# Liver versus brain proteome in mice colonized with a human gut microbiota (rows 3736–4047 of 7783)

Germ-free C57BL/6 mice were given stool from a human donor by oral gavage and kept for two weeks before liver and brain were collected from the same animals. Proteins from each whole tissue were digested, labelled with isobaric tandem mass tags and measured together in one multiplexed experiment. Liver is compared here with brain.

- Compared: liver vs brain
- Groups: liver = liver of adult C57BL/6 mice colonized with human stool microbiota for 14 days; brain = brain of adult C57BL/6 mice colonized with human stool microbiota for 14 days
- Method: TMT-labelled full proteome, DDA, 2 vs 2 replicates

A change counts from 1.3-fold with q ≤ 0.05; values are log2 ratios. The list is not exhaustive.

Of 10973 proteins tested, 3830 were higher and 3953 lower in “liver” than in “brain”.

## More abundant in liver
- Hyaluronidase-2 (Hyal2) [+1.0, 2/2 agree]
- 10 kDa heat shock protein, mitochondrial (Hspe1) [+1.0, 2/2 agree]
- E3 ubiquitin-protein ligase AMFR (Amfr) [+1.0, 2/2 agree]
- Tyrosine-protein kinase Tec (Tec) [+1.0, 2/2 agree]
- WD repeat-containing protein 53 (Wdr53) [+1.0, 2/2 agree]
- Insulin-degrading enzyme (Ide) [+1.0, 2/2 agree]
- Activating signal cointegrator 1 (Trip4) [+1.0, 2/2 agree]
- Lipoyl amidotransferase LIPT1, mitochondrial (Lipt1) [+1.0, 2/2 agree]
- Small ribosomal subunit protein uS3m (Mrps24) [+1.0, 2/2 agree]
- Yae1 domain-containing 1 (Yae1d1) [+1.0, 2/2 agree]
- sn-1-specific diacylglycerol lipase ABHD11 (Abhd11) [+1.0, 2/2 agree]
- Oxidoreductase-like domain-containing protein 1 (Oxld1) [+1.0, 2/2 agree]
- Beta-Ala-His dipeptidase (Cndp1) [+1.0, 2/2 agree]
- Acyl-coenzyme A synthetase ACSM2, mitochondrial (Acsm2) [+1.0, 2/2 agree]
- Alpha-N-acetylgalactosaminidase (Naga) [+1.0, 2/2 agree]
- Immunoglobulin heavy constant gamma 2B (Ighg2b) [+1.0, 2/2 agree]
- UDP-N-acetylhexosamine pyrophosphorylase (Uap1) [+1.0, 2/2 agree]
- Unconventional myosin-Ic (Myo1c) [+1.0, 2/2 agree]
- UPF0688 protein C1orf174 homolog (Q80WR5) [+1.0, 2/2 agree]
- E3 ubiquitin/ISG15 ligase TRIM25 (Trim25) [+1.0, 2/2 agree]
- Plasmalemma vesicle-associated protein (Plvap) [+1.0, 2/2 agree]
- Exosome complex component RRP43 (Exosc8) [+1.0, 2/2 agree]
- Transmembrane protein 102 (Tmem102) [+1.0, 2/2 agree]
- Heparan-alpha-glucosaminide N-acetyltransferase (Hgsnat) [+1.0, 2/2 agree]
- Cell growth regulator with RING finger domain protein 1 (Cgrrf1) [+1.0, 2/2 agree]
- BTB/POZ domain-containing protein KCTD9 (Kctd9) [+1.0, 2/2 agree]
- Reticulocalbin-3 (Rcn3) [+1.0, 2/2 agree]
- Baculoviral IAP repeat-containing protein 1b (Naip2) [+1.0, 2/2 agree]
- Glucagon receptor (Gcgr) [+1.0, 2/2 agree]
- Acetyl-coenzyme A transporter 1 (Slc33a1) [+1.0, 2/2 agree]
- Citramalyl-CoA lyase, mitochondrial (Clybl) [+1.0, 2/2 agree]
- Insulin-like growth factor-binding protein 7 (Igfbp7) [+1.0, 2/2 agree]
- Thialysine N-epsilon-acetyltransferase (Sat2) [+1.0, 2/2 agree]
- Splicing factor 3B subunit 5 (Sf3b5) [+1.0, 2/2 agree]
- Docking protein 1 (Dok1) [+1.0, 2/2 agree]
- Integrin alpha-IIb (Itga2b) [+1.0, 2/2 agree]
- Eukaryotic translation initiation factor 5B (Eif5b) [+1.0, 2/2 agree]
- Nuclear factor 1 B-type (Nfib) [+1.0, 2/2 agree]
- Zinc finger protein 431 (Znf431) [+1.0, 2/2 agree]
- Peroxisomal biogenesis factor 39 (Pex39) [+1.0, 2/2 agree]
- Activating signal cointegrator 1 complex subunit 3 (Ascc3) [+1.0, 2/2 agree]
- Thiamine-triphosphatase (Thtpa) [+1.0, 2/2 agree]
- 5-phosphohydroxy-L-lysine phospho-lyase (Phykpl) [+1.0, 2/2 agree]
- Keratin, type II cytoskeletal 7 (Krt7) [+1.0, 2/2 agree]
- Annexin A1 (Anxa1) [+1.0, 2/2 agree]
- Coiled-coil domain-containing protein 8 homolog (Ccdc8) [+1.0, 2/2 agree]
- Polyunsaturated fatty acid lipoxygenase ALOX12 (Alox12) [+1.0, 2/2 agree]
- Cathepsin B (Ctsb) [+1.0, 2/2 agree]
- Large ribosomal subunit protein mL48 (Mrpl48) [+1.0, 2/2 agree]
- Bystin (Bysl) [+1.0, 2/2 agree]
- Protein kinase C and casein kinase II substrate protein 3 (Pacsin3) [+1.0, 2/2 agree]
- Sphingosine-1-phosphate phosphatase 1 (Sgpp1) [+1.0, 2/2 agree]
- Protein angel homolog 2 (Angel2) [+1.0, 2/2 agree]
- DDB1- and CUL4-associated factor 8 (Dcaf8) [+1.0, 2/2 agree]
- Malectin (Mlec) [+1.0, 2/2 agree]
- Integrin alpha-1 (Itga1) [+1.0, 2/2 agree]
- Glycerol-3-phosphate dehydrogenase [NAD(+)], cytoplasmic (Gpd1) [+1.0, 2/2 agree]
- CMP-N-acetylneuraminate-beta-1,4-galactoside alpha-2,3-sialyltransferase (St3gal3) [+1.0, 2/2 agree]
- FAST kinase domain-containing protein 5, mitochondrial (Fastkd5) [+1.0, 2/2 agree]
- RNA-binding protein 5 (Rbm5) [+1.0, 2/2 agree]
- Zinc finger and BTB domain-containing protein 20 (Zbtb20) [+1.0, 2/2 agree]
- Centrosomal protein of 78 kDa (Cep78) [+1.0, 2/2 agree]
- Cytosolic Fe-S cluster assembly factor NUBP2 (Nubp2) [+1.0, 2/2 agree]
- Transcription factor BTF3 homolog 4 (Btf3l4) [+1.0, 2/2 agree]
- Integrin beta-3 (Itgb3) [+1.0, 2/2 agree]
- Ubiquinone biosynthesis monooxygenase COQ6, mitochondrial (Coq6) [+1.0, 2/2 agree]
- Napsin-A (Napsa) [+1.0, 2/2 agree]
- KN motif and ankyrin repeat domains 1 (Kank1) [+1.0, 2/2 agree]
- Nucleolar protein 9 (Nop9) [+1.0, 2/2 agree]
- Signal transducer and activator of transcription 2 (Stat2) [+1.0, 2/2 agree]
- Protein transport protein Sec23B (Sec23b) [+1.0, 2/2 agree]
- Nicotinamide phosphoribosyltransferase (Nampt) [+1.0, 2/2 agree]
- Collagen alpha-2(V) chain (Col5a2) [+1.0, 2/2 agree]
- Choline/ethanolaminephosphotransferase 1 (Cept1) [+1.0, 2/2 agree]
- Polypeptide N-acetylgalactosaminyltransferase 1 (Galnt1) [+1.0, 2/2 agree]
- Lysosomal phospholipase A and acyltransferase (Pla2g15) [+1.0, 2/2 agree]
- Soluble calcium-activated nucleotidase 1 (Cant1) [+1.0, 2/2 agree]
- MAP kinase-interacting serine/threonine-protein kinase 2 (Mknk2) [+1.0, 2/2 agree]
- Eukaryotic peptide chain release factor subunit 1 (Etf1) [+1.0, 2/2 agree]
- RNA 3'-terminal phosphate cyclase-like protein (Rcl1) [+1.0, 2/2 agree]
- WD repeat-containing protein 76 (Wdr76) [+1.0, 2/2 agree]
- Nephrocystin-1 (Nphp1) [+1.0, 2/2 agree]
- 5'-AMP-activated protein kinase subunit beta-1 (Prkab1) [+1.0, 2/2 agree]
- Helicase ARIP4 (Rad54l2) [+1.0, 2/2 agree]
- RNA polymerase II elongation factor ELL (Ell) [+1.0, 2/2 agree]
- Ubiquitin carboxyl-terminal hydrolase 1 (Usp1) [+1.0, 2/2 agree]
- Queuosine 5'-phosphate N-glycosylase/hydrolase (QNG1) [+1.0, 2/2 agree]
- Large ribosomal subunit protein mL49 (Mrpl49) [+1.0, 2/2 agree]
- Protein archease (Zbtb8os) [+1.0, 2/2 agree]
- Inositol 1,4,5-trisphosphate-gated calcium channel ITPR2 (Itpr2) [+1.0, 2/2 agree]
- UPF0598 protein C8orf82 homolog (Q8VE95) [+1.0, 2/2 agree]
- Coiled-coil domain-containing protein 167 (Ccdc167) [+1.0, 2/2 agree]
- Protein JTB (Jtb) [+1.0, 2/2 agree]
- Protein Niban 1 (Niban1) [+1.0, 2/2 agree]
- Proliferation marker protein Ki-67 (Mki67) [+1.0, 2/2 agree]
- Stonin-1 (Ston1) [+1.0, 2/2 agree]
- ADP-ribosylation factor GTPase-activating protein 2 (Arfgap2) [+1.0, 2/2 agree]
- Sulfotransferase 2B1 (Sult2b1) [+1.0, 2/2 agree]
- Dimethylaniline monooxygenase [N-oxide-forming] 4 (Fmo4) [+1.0, 2/2 agree]
- Transmembrane protein 243, mitochondrial (Tmem243) [+1.0, 2/2 agree]
- Collagen alpha-6(VI) chain (Col6a6) [+1.0, 2/2 agree]
- Lipoyl synthase, mitochondrial (Lias) [+1.0, 2/2 agree]
- Ribosomal RNA processing protein 1 homolog B (Rrp1b) [+1.0, 2/2 agree]
- Protein YIPF4 (Yipf4) [+1.0, 2/2 agree]
- Protein arginine N-methyltransferase 6 (Prmt6) [+1.0, 2/2 agree]
- Protein 4.2 (Epb42) [+1.0, 2/2 agree]
- Uncharacterized aarF domain-containing protein kinase 5 (Adck5) [+1.0, 2/2 agree]
- DNA replication licensing factor MCM4 (Mcm4) [+1.0, 2/2 agree]
- Multivesicular body subunit 12A (Mvb12a) [+1.0, 2/2 agree]
- tRNA pseudouridine synthase-like 1 (Pusl1) [+1.0, 2/2 agree]
- Protein S100-A9 (S100a9) [+1.0, 2/2 agree]
- Carnosine N-methyltransferase (Carnmt1) [+1.0, 2/2 agree]
- Peroxisome assembly protein 12 (Pex12) [+1.0, 2/2 agree]
- Glutathione S-transferase A4 (Gsta4) [+1.0, 2/2 agree]
- Zinc finger CCHC domain-containing protein 24 (Zcchc24) [+1.0, 2/2 agree]
- tRNA dimethylallyltransferase (Trit1) [+1.0, 2/2 agree]
- Peptidyl-tRNA hydrolase 2, mitochondrial (Ptrh2) [+1.0, 2/2 agree]
- Immunity-related GTPase family M protein 2 (Irgm2) [+1.0, 2/2 agree]
- tRNA (guanosine(18)-2'-O)-methyltransferase TARBP1 (Tarbp1) [+1.0, 2/2 agree]
- BET1-like protein (Bet1l) [+1.0, 2/2 agree]
- Glutamyl aminopeptidase (Enpep) [+1.0, 2/2 agree]
- Prohibitin 1 (Phb1) [+1.0, 2/2 agree]
- TBC1 domain family member 2B (Tbc1d2b) [+1.0, 2/2 agree]
- Lysophospholipase-like protein 1 (Lyplal1) [+1.0, 2/2 agree]
- Zinc finger and BTB domain-containing protein 44 (Zbtb44) [+0.9, 2/2 agree]
- HEAT repeat-containing protein 6 (Heatr6) [+0.9, 2/2 agree]
- Cytochrome P450, family 4, subfamily a, polypeptide 32 (Cyp4a32) [+0.9, 2/2 agree]
- Beta-1,4 N-acetylgalactosaminyltransferase 1 (B4galnt1) [+0.9, 2/2 agree]
- Vang-like protein 1 (Vangl1) [+0.9, 2/2 agree]
- Mitochondrial translation release factor in rescue (Mtrfr) [+0.9, 2/2 agree]
- Serine protease inhibitor A3N (Serpina3n) [+0.9, 2/2 agree]
- Protein FAM234A (Fam234a) [+0.9, 2/2 agree]
- Eukaryotic translation initiation factor 4E (Eif4e) [+0.9, 2/2 agree]
- DENN domain-containing protein 2D (Dennd2d) [+0.9, 2/2 agree]
- Inactive rhomboid protein 2 (Rhbdf2) [+0.9, 2/2 agree]
- Ras-interacting protein 1 (Rasip1) [+0.9, 2/2 agree]
- Adenosine 3'-phospho 5'-phosphosulfate transporter 1 (Slc35b2) [+0.9, 2/2 agree]
- N-alpha-acetyltransferase 25, NatB auxiliary subunit (Naa25) [+0.9, 2/2 agree]
- E3 ubiquitin-protein ligase ZNRF2 (Znrf2) [+0.9, 2/2 agree]
- Coiled-coil domain-containing protein 88B (Ccdc88b) [+0.9, 2/2 agree]
- Mitochondrial inner membrane protease subunit 1 (Immp1l) [+0.9, 2/2 agree]
- Osteoclast-stimulating factor 1 (Ostf1) [+0.9, 2/2 agree]
- FAD-linked sulfhydryl oxidase ALR (Gfer) [+0.9, 2/2 agree]
- ATPase family gene 2 protein homolog B (Afg2b) [+0.9, 2/2 agree]
- Ubiquinone biosynthesis protein COQ4 homolog, mitochondrial (Coq4) [+0.9, 2/2 agree]
- NADPH:adrenodoxin oxidoreductase, mitochondrial (Fdxr) [+0.9, 2/2 agree]
- Pleckstrin homology-like domain family B member 2 (Phldb2) [+0.9, 2/2 agree]
- Aspartate--tRNA ligase, cytoplasmic (Dars1) [+0.9, 2/2 agree]
- tRNA (cytidine(32)/guanosine(34)-2'-O)-methyltransferase (Ftsj1) [+0.9, 2/2 agree]
- Zinc finger protein 131 (Znf131) [+0.9, 2/2 agree]
- Apolipoprotein A-IV (Apoa4) [+0.9, 2/2 agree]
- CD5 antigen-like (Cd5l) [+0.9, 2/2 agree]
- Protein O-mannosyl-transferase 1 (Pomt1) [+0.9, 2/2 agree]
- WD repeat-containing protein 90 (Wdr90) [+0.9, 2/2 agree]
- Nuclear receptor 2C2-associated protein (Nr2c2ap) [+0.9, 2/2 agree]
- Inhibitor of nuclear factor kappa-B kinase subunit alpha (Chuk) [+0.9, 2/2 agree]

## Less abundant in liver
- Cohesin subunit SA-1 (Stag1) [-1.3, 2/2 agree]
- Zinc finger protein 512 (Znf512) [-1.3, 2/2 agree]
- Protein lin-7 homolog C (Lin7c) [-1.3, 2/2 agree]
- Serine/threonine-protein kinase 26 (Stk26) [-1.3, 2/2 agree]
- Hexokinase HKDC1 (Hkdc1) [-1.3, 2/2 agree]
- Adipose-secreted signaling protein (Adissp) [-1.3, 2/2 agree]
- Beta-centractin (Actr1b) [-1.3, 2/2 agree]
- Proheparin-binding EGF-like growth factor (Hbegf) [-1.3, 2/2 agree]
- Stathmin-4 (Stmn4) [-1.3, 2/2 agree]
- Guanine nucleotide-binding protein G(q) subunit alpha (Gnaq) [-1.3, 2/2 agree]
- Neuronal tyrosine-phosphorylated phosphoinositide-3-kinase adapter 1 (Nyap1) [-1.3, 2/2 agree]
- OTU domain-containing protein 7A (Otud7a) [-1.3, 2/2 agree]
- Centrin-2 (Cetn2) [-1.3, 2/2 agree]
- Myc-associated zinc finger protein (Maz) [-1.3, 2/2 agree]
- Amyloid-beta A4 precursor protein-binding family A member 2 (Apba2) [-1.3, 2/2 agree]
- Junctophilin-4 (Jph4) [-1.3, 2/2 agree]
- Rho guanine nucleotide exchange factor TIAM1 (Tiam1) [-1.3, 2/2 agree]
- H(+)/Cl(-) exchange transporter 5 (Clcn5) [-1.3, 2/2 agree]
- Thrombomodulin (Thbd) [-1.3, 2/2 agree]
- Leucine-rich repeat and transmembrane domain-containing protein 2 (Lrtm2) [-1.3, 2/2 agree]
- GTP-binding protein Rit2 (Rit2) [-1.3, 2/2 agree]
- GTP-binding protein Rheb (Rheb) [-1.3, 2/2 agree]
- Exonuclease V (Exo5) [-1.3, 2/2 agree]
- N-acetyl-beta-glucosaminyl-glycoprotein 4-beta-N-acetylgalactosaminyltransferase 1 (B4galnt4) [-1.3, 2/2 agree]
- Zinc finger MYM-type protein 3 (Zmym3) [-1.3, 2/2 agree]
- AP-2 complex subunit alpha-2 (Ap2a2) [-1.3, 2/2 agree]
- Cellular retinoic acid-binding protein 1 (Crabp1) [-1.3, 2/2 agree]
- Solute carrier family 45 member 4 (Slc45a4) [-1.3, 2/2 agree]
- Phospholipase D2 (Pld2) [-1.2, 2/2 agree]
- Beta-catenin-interacting protein 1 (Ctnnbip1) [-1.2, 2/2 agree]
- Transcription factor COE3 (Ebf3) [-1.2, 2/2 agree]
- Transcription factor EC (Tfec) [-1.2, 2/2 agree]
- Protocadherin 1 (Pcdh1) [-1.2, 2/2 agree]
- Mitogen-activated protein kinase kinase kinase kinase 4 (Map4k4) [-1.2, 2/2 agree]
- Nuclear factor of activated T-cells 5 (Nfat5) [-1.2, 2/2 agree]
- Tubulin polyglutamylase TTLL7 (Ttll7) [-1.2, 2/2 agree]
- Protocadherin Fat 3 (Fat3) [-1.2, 2/2 agree]
- Vesicle transport protein GOT1B (Golt1b) [-1.2, 2/2 agree]
- Protein zer-1 homolog (Zer1) [-1.2, 2/2 agree]
- Casein kinase I isoform epsilon (Csnk1e) [-1.2, 2/2 agree]
- Rab GTPase-activating protein 1 (Rabgap1) [-1.2, 2/2 agree]
- Retinoblastoma-like protein 1 (Rbl1) [-1.2, 2/2 agree]
- Tubulin polyglutamylase complex subunit 2 (Tpgs2) [-1.2, 2/2 agree]
- Sorting nexin-16 (Snx16) [-1.2, 2/2 agree]
- Serine incorporator 5 (Serinc5) [-1.2, 2/2 agree]
- Beta-1,3-galactosyltransferase 5 (B3galt5) [-1.2, 2/2 agree]
- DENN domain-containing protein 4B (Dennd4b) [-1.2, 2/2 agree]
- DnaJ homolog subfamily B member 2 (Dnajb2) [-1.2, 2/2 agree]
- ADP-ribosylhydrolase ARH1 (Adprh) [-1.2, 2/2 agree]
- SLAIN motif-containing protein 1 (Slain1) [-1.2, 2/2 agree]
- Semaphorin-6A (Sema6a) [-1.2, 2/2 agree]
- Rab3 GTPase-activating protein non-catalytic subunit (Rab3gap2) [-1.2, 2/2 agree]
- WD repeat-containing protein 35 (Wdr35) [-1.2, 2/2 agree]
- Endophilin-A3 (Sh3gl3) [-1.2, 2/2 agree]
- Pyruvate dehydrogenase E1 component subunit beta, mitochondrial (Pdhb) [-1.2, 2/2 agree]
- Epoxide hydrolase 4 (Ephx4) [-1.2, 2/2 agree]
- Glutathione S-transferase LANCL1 (Lancl1) [-1.2, 2/2 agree]
- RING finger protein 141 (Rnf141) [-1.2, 2/2 agree]
- Cytoplasmic dynein 1 heavy chain 1 (Dync1h1) [-1.2, 2/2 agree]
- Janus kinase and microtubule-interacting protein 2 (Jakmip2) [-1.2, 2/2 agree]
- Protein zyg-11 homolog B (Zyg11b) [-1.2, 2/2 agree]
- Heterogeneous nuclear ribonucleoprotein R (Hnrnpr) [-1.2, 2/2 agree]
- Striatin (Strn) [-1.2, 2/2 agree]
- Transmembrane prolyl 4-hydroxylase (P4htm) [-1.2, 2/2 agree]
- TBC1 domain family member 10B (Tbc1d10b) [-1.2, 2/2 agree]
- Uncharacterized protein KIAA1143 homolog (Q8K039) [-1.2, 2/2 agree]
- Dual specificity protein phosphatase 10 (Dusp10) [-1.2, 2/2 agree]
- Glycine receptor subunit beta (Glrb) [-1.2, 2/2 agree]
- Rho GTPase-activating protein 20 (Arhgap20) [-1.2, 2/2 agree]
- ORC ubiquitin ligase 1 (Obi1) [-1.2, 2/2 agree]
- Sine oculis-binding protein homolog (Sobp) [-1.2, 2/2 agree]
- Microtubule-associated tumor suppressor candidate 2 homolog (Mtus2) [-1.2, 2/2 agree]
- SH3 domain-binding glutamic acid-rich-like protein 2 (Sh3bgrl2) [-1.2, 2/2 agree]
- RAS protein activator-like 2 (Rasal2) [-1.2, 2/2 agree]
- Glutamate receptor ionotropic, NMDA 2D (Grin2d) [-1.2, 2/2 agree]
- Ectoderm-neural cortex protein 1 (Enc1) [-1.2, 2/2 agree]
- Reticulon-1 (Rtn1) [-1.2, 2/2 agree]
- Sodium channel protein type 3 subunit alpha (Scn3a) [-1.2, 2/2 agree]
- Uncharacterized protein C8orf34 homolog (Q8BZJ8) [-1.2, 2/2 agree]
- Cdc42 effector protein 4 (Cdc42ep4) [-1.2, 2/2 agree]
- Calpain-5 (Capn5) [-1.2, 2/2 agree]
- Arylsulfatase A (Arsa) [-1.2, 2/2 agree]
- Integral membrane protein 2C (Itm2c) [-1.2, 2/2 agree]
- Ubiquitin carboxyl-terminal hydrolase 12 (Usp12) [-1.2, 2/2 agree]
- Cyclin-dependent kinase 17 (Cdk17) [-1.2, 2/2 agree]
- ADP-ribosylation factor-like protein 2 (Arl2) [-1.2, 2/2 agree]
- ADP-ribosylation factor 3 (Arf3) [-1.2, 2/2 agree]
- Phosphoribosyl pyrophosphate synthase-associated protein 2 (Prpsap2) [-1.2, 2/2 agree]
- Mth938 domain-containing protein (Aamdc) [-1.2, 2/2 agree]
- Cytoplasmic dynein 1 light intermediate chain 1 (Dync1li1) [-1.2, 2/2 agree]
- Ankyrin repeat domain 50 (Ankrd50) [-1.2, 2/2 agree]
- Dedicator of cytokinesis protein 11 (Dock11) [-1.2, 2/2 agree]
- DBF4-type zinc finger-containing protein 2 homolog (Zdbf2) [-1.2, 2/2 agree]
- Inositol polyphosphate 1-phosphatase (Inpp1) [-1.2, 2/2 agree]
- NAD-dependent malic enzyme, mitochondrial (Me2) [-1.2, 2/2 agree]
- BCL11 transcription factor A (Bcl11a) [-1.2, 2/2 agree]
- EPM2A-interacting protein 1 (Epm2aip1) [-1.2, 2/2 agree]
- G-protein-signaling modulator 1 (Gpsm1) [-1.2, 2/2 agree]
- Teneurin-2 (Tenm2) [-1.2, 2/2 agree]
- Maturin (Mturn) [-1.2, 2/2 agree]
- Acyl-coenzyme A thioesterase 11 (Acot11) [-1.2, 2/2 agree]
- Pyruvate dehydrogenase E1 component subunit alpha, somatic form, mitochondrial (Pdha1) [-1.2, 2/2 agree]
- cGMP-dependent protein kinase 2 (Prkg2) [-1.2, 2/2 agree]
- Transcription factor HIVEP2 (Hivep2) [-1.2, 2/2 agree]
- Endoplasmic reticulum membrane adapter protein XK (Xk) [-1.2, 2/2 agree]
- Phosphatidylinositol 4,5-bisphosphate 5-phosphatase A (Inpp5j) [-1.2, 2/2 agree]
- Tubulin alpha chain-like 3 (Tubal3) [-1.2, 2/2 agree]
- B-cell CLL/lymphoma 7 protein family member A (Bcl7a) [-1.2, 2/2 agree]
- CUB and Sushi multiple domains 2 (Csmd2) [-1.2, 2/2 agree]
- Cullin-9 (Cul9) [-1.2, 2/2 agree]
- Complement decay-accelerating factor, GPI-anchored (Cd55) [-1.2, 2/2 agree]
- Mitotic-spindle organizing protein 2 (Mzt2) [-1.2, 2/2 agree]
- Protein cereblon (Crbn) [-1.2, 2/2 agree]
- Probable E3 ubiquitin-protein ligase HECTD2 (Hectd2) [-1.2, 2/2 agree]
- Nuclear receptor-binding protein 2 (Nrbp2) [-1.2, 2/2 agree]
- KH domain-containing, RNA-binding, signal transduction-associated protein 1 (Khdrbs1) [-1.2, 2/2 agree]
- Transmembrane protein 132D (Tmem132d) [-1.2, 2/2 agree]
- Putative peptidyl-tRNA hydrolase PTRHD1 (Ptrhd1) [-1.2, 2/2 agree]
- Spermine oxidase (Smox) [-1.2, 2/2 agree]
- Transmembrane protein 9B (Tmem9b) [-1.2, 2/2 agree]
- Whirlin (Whrn) [-1.2, 2/2 agree]
- Guanine nucleotide-binding protein G(I)/G(S)/G(O) subunit gamma-11 (Gng11) [-1.2, 2/2 agree]
- Serine/threonine-protein kinase SIK3 (Sik3) [-1.2, 2/2 agree]
- Multiple epidermal growth factor-like domains protein 9 (Megf9) [-1.2, 2/2 agree]
- Kinase suppressor of Ras 2 (Ksr2) [-1.2, 2/2 agree]
- Protein phosphatase 1 regulatory subunit 7 (Ppp1r7) [-1.2, 2/2 agree]
- Semaphorin-4D (Sema4d) [-1.2, 2/2 agree]
- Adenomatous polyposis coli protein (Apc) [-1.2, 2/2 agree]
- TP53-binding protein 1 (Tp53bp1) [-1.2, 2/2 agree]
- Guanine nucleotide-binding protein-like 1 (Gnl1) [-1.2, 2/2 agree]
- Histone H1.5 (H1-5) [-1.2, 2/2 agree]
- Disco-interacting protein 2 homolog C (Dip2c) [-1.2, 2/2 agree]
- Carbohydrate deacetylase (Ydjc) [-1.2, 2/2 agree]
- Ubiquilin-2 (Ubqln2) [-1.2, 2/2 agree]
- Apolipoprotein D (Apod) [-1.2, 2/2 agree]
- Cell division control protein 42 homolog (Cdc42) [-1.2, 2/2 agree]
- Short transient receptor potential channel 3 (Trpc3) [-1.2, 2/2 agree]
- Transmembrane protein 130 (Tmem130) [-1.2, 2/2 agree]
- ATP-dependent RNA helicase DDX25 (Ddx25) [-1.2, 2/2 agree]
- Multiple C2 and transmembrane domain-containing protein 1 (Mctp1) [-1.2, 2/2 agree]
- Coronin-1C (Coro1c) [-1.2, 2/2 agree]
- Cyclin-dependent kinase 5 activator 2 (Cdk5r2) [-1.2, 2/2 agree]
- Sorting nexin-27 (Snx27) [-1.2, 2/2 agree]
- Paraneoplastic antigen Ma3 homolog (Pnma3) [-1.2, 2/2 agree]
- Nucleosome assembly protein 1-like 3 (Nap1l3) [-1.2, 2/2 agree]
- Peripheral plasma membrane protein CASK (Cask) [-1.2, 2/2 agree]
- Protein O-GlcNAcase (Oga) [-1.2, 2/2 agree]
- Actin, cytoplasmic 1 (Actb) [-1.2, 2/2 agree]
- E3 ubiquitin ligase Rnf157 (Rnf157) [-1.2, 2/2 agree]
- G-protein coupled receptor 37-like 1 (Gpr37l1) [-1.2, 2/2 agree]
- Slit homolog 2 protein (Slit2) [-1.2, 2/2 agree]
- Contactin-associated protein-like 3 (Cntnap3) [-1.2, 2/2 agree]
- RWD domain-containing protein 2A (Rwdd2a) [-1.2, 2/2 agree]
- Low-density lipoprotein receptor-related protein 1B (Lrp1b) [-1.2, 2/2 agree]
- Zinc finger Ran-binding domain-containing protein 2 (Zranb2) [-1.2, 2/2 agree]
- Mechanosensitive cation channel TMEM63B (Tmem63b) [-1.2, 2/2 agree]